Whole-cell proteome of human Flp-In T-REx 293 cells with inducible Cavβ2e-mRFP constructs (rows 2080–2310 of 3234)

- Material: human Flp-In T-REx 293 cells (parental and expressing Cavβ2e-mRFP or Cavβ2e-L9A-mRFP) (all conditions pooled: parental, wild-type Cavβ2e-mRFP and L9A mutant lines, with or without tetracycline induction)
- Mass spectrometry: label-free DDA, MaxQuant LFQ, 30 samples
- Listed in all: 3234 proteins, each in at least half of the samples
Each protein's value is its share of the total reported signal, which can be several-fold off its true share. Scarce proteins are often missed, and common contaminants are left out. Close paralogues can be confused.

SPRY domain-containing protein 4 (SPRYD4): 69 ppm; Guanine nucleotide-binding protein G(i) subunit alpha-3 (GNAI3): 68 ppm; Scaffold attachment factor B2 (SAFB2): 68 ppm; Serpin B6 (SERPINB6): 68 ppm; Dynein light chain 2, cytoplasmic (DYNLL2): 68 ppm; AP-2 complex subunit sigma (AP2S1): 68 ppm; NADH-cytochrome b5 reductase 1 (CYB5R1): 68 ppm; Kinesin-like protein KIF22 (KIF22): 68 ppm; Biogenesis of lysosome-related organelles complex 1 subunit 2 (BLOC1S2): 68 ppm; U3 small nucleolar RNA-associated protein 15 homolog (UTP15): 68 ppm; Ubiquitin-like protein 5 (UBL5): 68 ppm; Striatin (STRN): 68 ppm; Large ribosomal subunit protein mL45 (MRPL45): 68 ppm; Kinectin (KTN1): 68 ppm; Interleukin-1 receptor-associated kinase 1 (IRAK1): 68 ppm; ATP synthase mitochondrial F1 complex assembly factor 1 (ATPAF1): 68 ppm; RNA polymerase II-associated factor 1 homolog (PAF1): 68 ppm; Fatty acid CoA ligase Acsl3 (ACSL3): 68 ppm.
Twinfilin-2 (TWF2): 68 ppm; YLP motif-containing protein 1 (YLPM1): 68 ppm; BAG family molecular chaperone regulator 3 (BAG3): 68 ppm; E3 ubiquitin-protein ligase RNF114 (RNF114): 67 ppm; Pericentriolar material 1 protein (PCM1): 67 ppm; Helicase MOV-10 (MOV10): 67 ppm; ADP-dependent glucokinase (ADPGK): 67 ppm; Pre-mRNA-splicing factor SYF1 (XAB2): 67 ppm; Mannose-1-phosphate guanylyltransferase regulatory subunit alpha (GMPPA): 67 ppm; Eukaryotic translation initiation factor 4E type 2 (EIF4E2): 67 ppm; cAMP-dependent protein kinase catalytic subunit alpha (PRKACA): 67 ppm; Ubiquitin-associated protein 2 (UBAP2): 67 ppm; Golgi-resident adenosine 3',5'-bisphosphate 3'-phosphatase (BPNT2): 67 ppm; Mitogen-activated protein kinase 14 (MAPK14): 67 ppm; Mitotic-spindle organizing protein 2B (MZT2B/MZT2A): 67 ppm; Ubiquitin carboxyl-terminal hydrolase 13 (USP13): 67 ppm; Desmoglein-2 (DSG2): 67 ppm; Alpha-2-macroglobulin receptor-associated protein (LRPAP1): 66 ppm.
Endothelial protein C receptor (PROCR): 66 ppm; Diphosphoinositol polyphosphate phosphohydrolase NUDT4B (NUDT4B/NUDT4): 66 ppm; Chromatin assembly factor 1 subunit A (CHAF1A): 66 ppm; Protein lin-7 homolog C (LIN7C): 66 ppm; Mitochondrial import inner membrane translocase subunit Tim9 (TIMM9): 66 ppm; Queuosine 5'-phosphate N-glycosylase/hydrolase (QNG1): 66 ppm; Ubiquitin-like modifier-activating enzyme 5 (UBA5): 66 ppm; ATP-dependent DNA/RNA helicase DHX36 (DHX36): 66 ppm; Exosome complex component RRP45 (EXOSC9): 66 ppm; Nucleolar transcription factor 1 (UBTF): 66 ppm; ADP-ribosylation factor-like protein 2 (ARL2): 66 ppm; Drebrin-like protein (DBNL): 66 ppm; Ras GTPase-activating-like protein IQGAP2 (IQGAP2): 66 ppm; Mitochondrial dicarboxylate carrier (SLC25A10): 66 ppm; Rab3 GTPase-activating protein non-catalytic subunit (RAB3GAP2): 66 ppm; Chronophin (PDXP): 66 ppm; Glutaredoxin-1 (GLRX): 66 ppm; Sorting nexin-6 (SNX6): 66 ppm.
Nucleoporin p58/p45 (NUP58): 66 ppm; Superkiller complex protein 2 (SKIC2): 66 ppm; Opioid growth factor receptor (OGFR): 66 ppm; Egl nine homolog 1 (EGLN1): 66 ppm; Integrator complex subunit 14 (INTS14): 66 ppm; Polymerase delta-interacting protein 3 (POLDIP3): 66 ppm; Cation-independent mannose-6-phosphate receptor (IGF2R): 66 ppm; Bifunctional arginine demethylase and lysyl-hydroxylase JMJD6 (JMJD6): 65 ppm; Nuclear cap-binding protein subunit 2 (NCBP2): 65 ppm; Galectin-3 (LGALS3): 65 ppm; Vacuolar protein sorting-associated protein 51 homolog (VPS51): 65 ppm; Prenylcysteine oxidase 1-like (PCYOX1L): 65 ppm; Aldehyde dehydrogenase family 3 member A2 (ALDH3A2): 65 ppm; Coiled-coil domain-containing protein 25 (CCDC25): 65 ppm; Anaphase-promoting complex subunit 2 (ANAPC2): 65 ppm; Adrenodoxin, mitochondrial (FDX1): 65 ppm; Heterogeneous nuclear ribonucleoprotein L-like (HNRNPLL): 65 ppm; NADH dehydrogenase [ubiquinone] iron-sulfur protein 6, mitochondrial (NDUFS6): 64 ppm.
Echinoderm microtubule-associated protein-like 4 (EML4): 64 ppm; Nuclear pore complex protein Nup98-Nup96 (NUP98): 64 ppm; Glutamine amidotransferase-like class 1 domain-containing protein 1 (GATD1): 64 ppm; Lysosomal acid lipase/cholesteryl ester hydrolase (LIPA): 64 ppm; RNA polymerase II subunit A C-terminal domain phosphatase SSU72 (SSU72): 64 ppm; Podocalyxin (PODXL): 64 ppm; Protein phosphatase 1 regulatory subunit 14C (PPP1R14C): 64 ppm; Cyclin-dependent kinase 11B (CDK11B/CDK11A): 64 ppm; E3 UFM1-protein ligase 1 (UFL1): 64 ppm; BAR/IMD domain-containing adapter protein 2-like 1 (BAIAP2L1): 64 ppm; Charged multivesicular body protein 7 (CHMP7): 64 ppm; Signal peptidase complex subunit 3 (SPCS3): 64 ppm; N-alpha-acetyltransferase 20 (NAA20): 63 ppm; Rap1 GTPase-GDP dissociation stimulator 1 (RAP1GDS1): 63 ppm; Elongator complex protein 3 (ELP3): 63 ppm; Ras-related protein Rab-5A (RAB5A): 63 ppm; COMM domain-containing protein 2 (COMMD2): 63 ppm; RNA exonuclease 4 (REXO4): 63 ppm.
Alpha-synuclein (SNCA): 63 ppm; Glycogen synthase kinase-3 beta (GSK3B): 63 ppm; Peroxisomal biogenesis factor 19 (PEX19): 63 ppm; NADH dehydrogenase [ubiquinone] 1 alpha subcomplex assembly factor 2 (NDUFAF2): 63 ppm; ADP-ribosylation factor GTPase-activating protein 1 (ARFGAP1): 63 ppm; Small ribosomal subunit protein mS40 (MRPS18B): 63 ppm; Beta-arrestin-2 (ARRB2): 63 ppm; Large ribosomal subunit protein mL39 (MRPL39): 63 ppm; Kinetochore protein Spc24 (SPC24): 63 ppm; Ribosomal RNA processing protein 1 homolog A (RRP1): 63 ppm; Serine--tRNA ligase, mitochondrial (SARS2): 63 ppm; Sorting nexin-27 (SNX27): 63 ppm; Serine/threonine-protein kinase Nek7 (NEK7): 63 ppm; Fanconi anemia group D2 protein (FANCD2): 63 ppm; NADH dehydrogenase [ubiquinone] 1 beta subcomplex subunit 9 (NDUFB9): 62 ppm; EH domain-containing protein 4 (EHD4): 62 ppm; Oxysterol-binding protein-related protein 9 (OSBPL9): 62 ppm; 28S rRNA (cytosine(4447)-C(5))-methyltransferase (NOP2): 62 ppm.
Deoxyhypusine synthase (DHPS): 62 ppm; GTP cyclohydrolase 1 feedback regulatory protein (GCHFR): 62 ppm; Carbonic anhydrase-related protein (CA8): 62 ppm; Stromal cell-derived factor 2 (SDF2): 62 ppm; RWD domain-containing protein 1 (RWDD1): 62 ppm; OCIA domain-containing protein 2 (OCIAD2): 62 ppm; RAC-beta serine/threonine-protein kinase (AKT2): 62 ppm; Histone acetyltransferase KAT7 (KAT7): 62 ppm; DNA-directed RNA polymerases I, II, and III subunit RPABC2 (POLR2F): 62 ppm; Nuclear transcription factor Y subunit beta (NFYB): 62 ppm; UPF0489 protein C5orf22 (C5orf22): 62 ppm; RNA-binding protein Musashi homolog 1 (MSI1): 62 ppm; Kinetochore-associated protein 1 (KNTC1): 62 ppm; Cyclin-G-associated kinase (GAK): 62 ppm; E3 ubiquitin-protein ligase HECTD1 (HECTD1): 62 ppm; SWI/SNF-related matrix-associated actin-dependent regulator of chromatin subfamily E member 1 (SMARCE1): 62 ppm; Tudor-interacting repair regulator protein (NUDT16L1): 62 ppm; Protein LLP homolog (LLPH): 62 ppm.
Integrator complex assembly factor BRAT1 (BRAT1): 62 ppm; 45 kDa calcium-binding protein (SDF4): 62 ppm; U3 small nucleolar RNA-interacting protein 2 (RRP9): 61 ppm; Histone chaperone ASF1A (ASF1A): 61 ppm; Centrosomal protein of 170 kDa (CEP170): 61 ppm; CD59 glycoprotein (CD59): 61 ppm; Nucleolar protein 16 (NOP16): 61 ppm; DNA polymerase delta subunit 2 (POLD2): 61 ppm; Nucleoporin p54 (NUP54): 61 ppm; Regulator of microtubule dynamics protein 3 (RMDN3): 61 ppm; Mitochondrial import inner membrane translocase subunit Tim17-A (TIMM17A): 61 ppm; Protein Mis18-alpha (MIS18A): 61 ppm; E3 ubiquitin-protein ligase RING2 (RNF2): 61 ppm; Phosphatidylinositol 5-phosphate 4-kinase type-2 gamma (PIP4K2C): 61 ppm; Centromere protein M (CENPM): 61 ppm; Deoxyhypusine hydroxylase (DOHH): 61 ppm; Cleavage and polyadenylation specificity factor subunit 1 (CPSF1): 61 ppm; Deaminated glutathione amidase (NIT1): 61 ppm.
tRNA N6-adenosine threonylcarbamoyltransferase (OSGEP): 61 ppm; Phosphatidylinositol-binding clathrin assembly protein (PICALM): 61 ppm; Kinetochore protein Spc25 (SPC25): 61 ppm; N-alpha-acetyltransferase 25, NatB auxiliary subunit (NAA25): 61 ppm; Large ribosomal subunit protein uL13m (MRPL13): 61 ppm; Methanethiol oxidase (SELENBP1): 61 ppm; Glutathione peroxidase 1 (GPX1): 61 ppm; ER membrane protein complex subunit 2 (EMC2): 61 ppm; GA-binding protein alpha chain (GABPA): 60 ppm; Pyridoxal phosphate homeostasis protein (PLPBP): 60 ppm; Stromal membrane-associated protein 2 (SMAP2): 60 ppm; Transcription initiation factor IIA subunit 1 (GTF2A1): 60 ppm; Condensin-2 complex subunit G2 (NCAPG2): 60 ppm; Anaphase-promoting complex subunit 5 (ANAPC5): 60 ppm; Early endosome antigen 1 (EEA1): 60 ppm; General transcription factor 3C polypeptide 1 (GTF3C1): 60 ppm; Nucleoporin NUP188 (NUP188): 60 ppm; Esterase OVCA2 (OVCA2): 60 ppm.
U4/U6.U5 tri-snRNP-associated protein 1 (SART1): 60 ppm; Protein FAM3C (FAM3C): 60 ppm; Cyclin-dependent kinase 6 (CDK6): 60 ppm; NADH dehydrogenase [ubiquinone] 1 alpha subcomplex assembly factor 4 (NDUFAF4): 60 ppm; REST corepressor 1 (RCOR1): 60 ppm; Small glutamine-rich tetratricopeptide repeat-containing protein beta (SGTB): 60 ppm; Large ribosomal subunit protein mL46 (MRPL46): 60 ppm; Peptidyl-prolyl cis-trans isomerase-like 3 (PPIL3): 60 ppm; DnaJ homolog subfamily C member 2 (DNAJC2): 60 ppm; E3 ubiquitin-protein ligase ARIH1 (ARIH1): 60 ppm; PDZ domain-containing protein GIPC1 (GIPC1): 60 ppm; RNA 3'-terminal phosphate cyclase-like protein (RCL1): 60 ppm; Small ribosomal subunit protein bS16m (MRPS16): 60 ppm; Ribosomal protein eL22-like (RPL22L1): 60 ppm; Transcription initiation factor IIB (GTF2B): 60 ppm; Transducin-like enhancer protein 3 (TLE3): 60 ppm; Sorting nexin-1 (SNX1): 60 ppm; Rac GTPase-activating protein 1 (RACGAP1): 60 ppm.
Polypyrimidine tract-binding protein 3 (PTBP3): 60 ppm; Regulator of G-protein signaling 10 (RGS10): 60 ppm; Condensin-2 complex subunit D3 (NCAPD3): 59 ppm; ADP-ribosylation factor-binding protein GGA1 (GGA1): 59 ppm; Cartilage-associated protein (CRTAP): 59 ppm; Stromal membrane-associated protein 1 (SMAP1): 59 ppm; TBC1 domain family member 13 (TBC1D13): 59 ppm; Signal peptide peptidase (HM13): 59 ppm; NADPH:adrenodoxin oxidoreductase, mitochondrial (FDXR): 59 ppm; V-type proton ATPase 116 kDa subunit a 1 (ATP6V0A1): 59 ppm; Signal transducer and activator of transcription 1-alpha/beta (STAT1): 59 ppm; ADP-ribosylhydrolase ARH3 (ADPRS): 59 ppm; Complex I assembly factor ACAD9, mitochondrial (ACAD9): 59 ppm; Vacuolar protein sorting-associated protein 53 homolog (VPS53): 59 ppm; Ankycorbin (RAI14): 59 ppm; HCLS1-associated protein X-1 (HAX1): 59 ppm; Small ribosomal subunit protein uS5m (MRPS5): 59 ppm; Transmembrane emp24 domain-containing protein 5 (TMED5): 59 ppm.
U3 small nucleolar RNA-associated protein 14 homolog A (UTP14A): 59 ppm; Ragulator complex protein LAMTOR1 (LAMTOR1): 59 ppm; Methionine synthase (MTR): 59 ppm; Synaptogyrin-2 (SYNGR2): 59 ppm; Mannose-1-phosphate guanylyltransferase catalytic subunit beta (GMPPB): 59 ppm; Transcriptional regulator protein Pur-beta (PURB): 59 ppm; Unconventional myosin-Ib (MYO1B): 59 ppm; Growth hormone-inducible transmembrane protein (GHITM): 59 ppm; Nuclear valosin-containing protein-like (NVL): 59 ppm; Mth938 domain-containing protein (AAMDC): 59 ppm; THO complex subunit 1 (THOC1): 59 ppm; Ras-related protein Rab-18 (RAB18): 59 ppm; Sedoheptulokinase (SHPK): 58 ppm; Filamin-A (FLNA): 58 ppm; Atypical kinase COQ8A, mitochondrial (COQ8A): 58 ppm; Reticulon-4 (RTN4): 58 ppm; Kinesin-like protein KIF2C (KIF2C): 58 ppm; Methylthioribose-1-phosphate isomerase (MRI1): 58 ppm.
E3 ubiquitin-protein ligase BRE1B (RNF40): 58 ppm; Immunoglobulin-binding protein 1 (IGBP1): 58 ppm; Dr1-associated corepressor (DRAP1): 58 ppm; Peptidyl-prolyl cis-trans isomerase D (PPID): 58 ppm; Pre-mRNA-splicing factor 38B (PRPF38B): 58 ppm; NAD(+) hydrolase SARM1 (SARM1): 58 ppm; Iron-sulfur cluster assembly factor IBA57, mitochondrial (IBA57): 58 ppm; Serine hydroxymethyltransferase, cytosolic (SHMT1): 58 ppm; Ubiquitin conjugation factor E4 A (UBE4A): 58 ppm; Transcription factor p65 (RELA): 58 ppm; Anaphase-promoting complex subunit 1 (ANAPC1): 58 ppm; Beta-galactosidase (GLB1): 58 ppm; 5'-nucleotidase domain-containing protein 2 (NT5DC2): 58 ppm; Cytosolic purine 5'-nucleotidase (NT5C2): 58 ppm; Serine/threonine-protein kinase Nek9 (NEK9): 58 ppm.